**Espl1 (Separin), Mus musculus**

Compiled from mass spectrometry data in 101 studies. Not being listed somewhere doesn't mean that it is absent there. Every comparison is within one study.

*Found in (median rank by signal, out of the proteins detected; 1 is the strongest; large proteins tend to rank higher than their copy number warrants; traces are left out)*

  CGR8 cells: #600 of 6000 (1 study)
  ML-1 cells: #1100 of 7000 (1 study)
  round spermatids: #1200 of 7000 (1 study)
  MH22a cells: #1300 of 6300 (1 study)
  E0771 cells: #1300 of 6000 (1 study)
  spermatocytes: #1600 of 7000 (1 study)
  spermatogonia: #1600 of 5900 (2 studies, 1500 to 1600)
  immortalized macrophages: #2000 of 4900 (1 study)
  cortical GFP-negative cells: #1900 of 4700 (1 study)
  B16-F10 cells: #2600 of 7400 (1 study)
  embryonic stem cells: #2300 of 5300 (18 studies, middle half 1900 to 2700)
  gastruloids: #2300 of 5000 (1 study)
  neocortex: #2300 of 5100 (1 study)
  lung adenocarcinoma cells: #2500 of 5500 (1 study)
  B cells: #2900 of 7500 (1 study)
  NSC-34 cells: #2700 of 6300 (1 study)
  Th2 cells: #2900 of 7200 (2 studies, 2700 to 3100)
  oocytes: #2100 of 3700 (3 studies, 1800 to 2400)
  N9 microglia: #2800 of 6300 (1 study)
  full-grown oocytes: #2000 of 3200 (2 studies, 1500 to 2500)
  lymph node T cells: #3100 of 7000 (1 study)
  embryo: #2700 of 5400 (2 studies, 2300 to 3100)
  cytotoxic T cells: #3000 of 6600 (5 studies, 3000 to 4100)
  Pfa1 cells: #2400 of 4100 (1 study)
  blastocyst: #2700 of 5100 (2 studies, 1700 to 3700)
  head: #2900 of 5800 (1 study)
  MII oocytes: #2800 of 5200 (2 studies, 2500 to 3200)
  LLC cells: #3000 of 5500 (1 study)
  anterior presomitic mesoderm: #3500 of 7500 (1 study)
  late 2-cell embryo: #3100 of 5200 (2 studies, 3000 to 3100)
  MutuDC cells: #3400 of 6400 (1 study)
  somites: #3700 of 7500 (1 study)
  B16 cells: #3200 of 5600 (1 study)
  T-cell blasts: #2800 of 4100 (1 study)
  testis: #3300 of 5900 (5 studies, 2000 to 5400)
  mini-oocytes: #3500 of 6000 (1 study)
  Ba/F3 cells: #3300 of 5300 (2 studies)
  blood progenitor cells: #4200 of 8300 (1 study)
  skeletal muscle: #4000 of 7500 (2 studies, 3500 to 4500)
  BV-2 cells: #3900 of 7100 (2 studies, 2300 to 5500)
  late 1-cell embryo: #3400 of 5200 (2 studies, 3200 to 3500)
  microglia: #4000 of 7400 (1 study)
  heart: #3600 of 6000 (3 studies, 1200 to 4200)
  CD8+ T cells: #3900 of 6800 (5 studies, 2200 to 4400)
  bone marrow inflammatory monocytes: #3900 of 6700 (1 study)
  posterior presomitic mesoderm: #4100 of 7400 (1 study)
  pluripotent stem cells: #4000 of 7000 (1 study)
  embryonic fibroblasts: #4000 of 6900 (5 studies, 2500 to 4400)
  IMG microglial cells: #4400 of 8300 (1 study)
  T cells: #4300 of 7400 (1 study)
  Th17 cells: #3900 of 6000 (1 study)
  Neuro-2a cells: #4300 of 7200 (2 studies, 3700 to 5000)
  Hepa 1-6 cells: #4500 of 7800 (1 study)
  NIH-3T3 cells: #4300 of 6800 (1 study)
  spinal cord macrophages: #4700 of 8400 (1 study)
  MIN6 cells: #5100 of 8300 (1 study)
  bone marrow-derived macrophages: #5500 of 7800 (1 study)

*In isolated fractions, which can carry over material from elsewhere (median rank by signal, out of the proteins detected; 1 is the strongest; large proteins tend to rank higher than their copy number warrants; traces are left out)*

  embryonic stem cells, mitotic chromosomes: #830 of 3100 (1 study)
  embryonic stem cells, nucleus: #1100 of 4200 (1 study)

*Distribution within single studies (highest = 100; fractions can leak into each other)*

  MII oocytes 100, late 2-cell embryo 68, late 1-cell embryo 64, blastocyst 60, down to morula 48

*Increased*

  B cells purified from lymph nodes of adult C57BL/6 mice | anti-CD40 + IL-4 (40 h) vs naive | quantified only in CD40 + IL-4 (n=3)
  B cells purified from lymph nodes of adult C57BL/6 mice | anti-IgM (40 h) vs naive | quantified only in IgM (n=3)
  B cells purified from lymph nodes of adult C57BL/6 mice | anti-IgM + anti-CD40 (40 h) vs naive | quantified only in IgM + CD40 (n=3)
  B cells purified from lymph nodes of adult C57BL/6 mice | anti-IgM + anti-CD40 + IL-4 (40 h) vs naive | quantified only in IgM + CD40 + IL-4 (n=3)
  B cells purified from lymph nodes of adult C57BL/6 mice | anti-IgM + IL-4 (40 h) vs naive | quantified only in IgM + IL-4 (n=3)
  brain of C57BL/6J mice | 4 weeks vs 1 week of age | 2.2x (n=9)
  primary CD4+ T cells from mice transduced with an empty vector | CD3/CD28 activation for 24 h vs non-stimulated, empty vector | 1.6x (n=4)
  primary CD4+ T cells from mice transduced with an empty vector | CD3/CD28 activation for 48 h vs non-stimulated, empty vector | 1.7x (n=4)
  activated OT-1 CD8 T cells expanded in culture from mouse lymph nodes, fixed and sorted by cell cycle phase | late G1 (high phospho-Rb) vs G0/early G1 (low phospho-Rb) | 1.6x (n=3)
  activated OT-1 CD8 T cells expanded in culture from mouse lymph nodes, fixed and sorted by cell cycle phase | S phase vs late G1 phase | 2.2x (n=3)
  activated OT-1 CD8 T cells expanded in culture from mouse lymph nodes, fixed and sorted by cell cycle phase | G2 and M phase vs late G1 phase | 2.8x (n=3)
  CD8+ T cells from wild-type mice | CD3/CD28 stimulation for 48 h vs not stimulated, Foxk1 knockout | quantified only in KO 48 h (n=4)
  cultured mouse cells with wild-type ZNG1 | Beng50 vs untreated, wild-type cells | quantified only in WT Beng50 (n=4)
  mouse E14Tg2a embryonic stem cells | serum/LIF steady state vs 2iL ground state | 1.7x (n=3)
  mouse E14Tg2a embryonic stem cells | epiblast-like stem cells (72 h) vs 2iL ground state | 1.8x (n=3)
  mouse E14Tg2a embryonic stem cells | 2iL to serum/LIF for 1 day vs 2iL | 1.8x (n=3)
  mouse E14Tg2a embryonic stem cells | 2iL to serum/LIF for 7 days vs 2iL | 1.5x (n=3)
  mouse E14 embryonic stem cells, fixed and sorted by cell cycle phase | G2 and M phase vs G1 phase | 3.3x (n=3)
  epiblast-like cells differentiated for 48 h from mouse J1 embryonic stem cells vs naive mouse J1 embryonic stem cells cultured in 2i/LIF | epiblast-like cells (48 h differentiation) vs naive embryonic stem cells, both wild type | 1.7x (n=3)
  mouse embryonic fibroblast (MEF) cells | osmotic stress (sucrose 450 mosm/L, 24 h) vs control medium, both Bpgm knockdown | 1.8x (n=5)
  mouse NIH3T3 fibroblasts, fixed and sorted by cell cycle phase | G2 and M phase vs G1 phase | 4x (n=4)
  oocytes isolated from mouse ovaries | postnatal day 15 vs day 10 | 2.5x (n=6)
  sorted male germ cells from mouse testis | early pachytene vs zygotene spermatocytes | 1.6x (n=3)

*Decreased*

  splenic B cells from Cd23-cre mice activated for 24 h on CD40L-expressing feeder cells with IL-4 | Eif4a1 knockout vs wild type | 17x (n=3)
  splenic CD23+ B cells from mice, purified and stimulated in vitro | TLR9 ligand added vs none, in Rock1 knockout B cells stimulated with anti-IgM and anti-CD40 | 1.6x (n=4)
  mouse Ba/F3 cells expressing FLT3-ITD with the insertion in the juxtamembrane domain | quizartinib (24 h) vs untreated | 3.2x (n=4)
  mouse Ba/F3 cells expressing FLT3-ITD with the insertion in the tyrosine kinase domain | quizartinib (24 h) vs untreated | 2.6x (n=4)
  subcellular fractions of mouse Ba/F3 cells expressing FLT3-ITD in the juxtamembrane domain | midostaurin (100 nM, 24 h) vs untreated | 2.2x (n=3)
  blastocysts from C57BL/6J female x PWK/PhJ male mice, cultured in vitro from 8-cell embryos vs full-grown oocytes of C57BL/6J female mice | blastocyst vs full-grown oocyte | 2.4x (n=2)
  mouse EPP2 pancreatic cancer cells with doxycycline-induced Cas9 | Elp3 knockout vs control, both with 50 nM rapamycin | 1.6x (n=5)
  mouse EPP2 pancreatic cancer cells with doxycycline-induced Cas9 | 50 nM rapamycin (40 h) vs DMSO in Elp3 knockout cells | 1.6x (n=5)
  mouse embryonic stem cell-derived gastruloids | 96 h vs 0 h | 1.7x (n=3)
  mouse embryonic stem cell-derived gastruloids | 120 h vs 0 h | 1.6x (n=3)
  mouse embryonic stem cell-derived gastruloids | 72 h vs 0 h | 1.9x (n=3)
  J774.2 mouse macrophage cells | Mycobacterium tuberculosis infection (MOI 5, 24 h) vs uninfected | 2.2x (n=3)
  mouse oocytes and preimplantation embryos | late 1-cell embryo vs MII oocyte | 1.5x (n=3)
  oocyte-like cells (mini-oocytes) induced in culture from mouse embryonic stem cells vs fully grown oocytes collected from ovaries of mice | 4F mini-oocytes (day 21) vs in vivo fully grown oocytes | 1.6x (n=3)
  oocyte-like cells (mini-oocytes) induced in culture from mouse embryonic stem cells vs fully grown oocytes collected from ovaries of mice | 8F mini-oocytes (day 21) vs in vivo fully grown oocytes | 2.3x (n=3)
  NIH3T3 mouse fibroblast stable clones expressing human Erk1 | day 3 vs day 1 after plating, wild-type Erk1 | 2.9x (n=3)
  phagosomes isolated from RAW264.7 mouse macrophages | IFN-γ activation vs resting | 2.4x (n=3)
  sorted male germ cells from mouse testis | round spermatids vs late diplotene spermatocytes | 3.2x (n=3)
  sorted male germ cells from mouse testis | zygotene vs leptotene spermatocytes | 1.6x (n=3)
  splenic B cells from adult C57BL/6J mice | fluvastatin pre-treatment vs none, both LPS + IL-4 in normal medium | 2.6x (n=4)

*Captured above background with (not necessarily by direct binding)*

  anti-FLAG pull-downs from Eif4a2-knockout mouse embryonic stem cells | FLAG-Eif4a2 isoform 1 pull-down vs empty FLAG vector | quantified only in Eif4a2 iso1 (n=3)
  anti-FLAG pull-downs from Eif4a2-knockout mouse embryonic stem cells | FLAG-Eif4a2 PTC pull-down vs empty FLAG vector | quantified only in Eif4a2 PTC (n=3)

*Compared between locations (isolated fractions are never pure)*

  Mus musculus | GFP-positive interneurons vs GFP-negative cells, both sham | 3.8x lower (n=6)
  Mus musculus T-cell blasts | TIS vs parental cell lysate | 6.9x higher (n=3)
  Mus musculus T-cell blasts | exosomes vs parental cell lysate | 10x higher (n=3)

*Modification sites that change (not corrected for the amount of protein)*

  S1504 phosphorylation (P60330): mouse NIH3T3 cell clones stably expressing human Erk1 | day 3 vs day 1 after plating, wild-type Erk1 | 2.4x lower (n=3)
  S1509 phosphorylation (P60330): mouse Ba/F3 pro-B cells expressing JAK2 | JAK2 V617F vs wild-type JAK2, both untreated | 1.7x higher (n=4)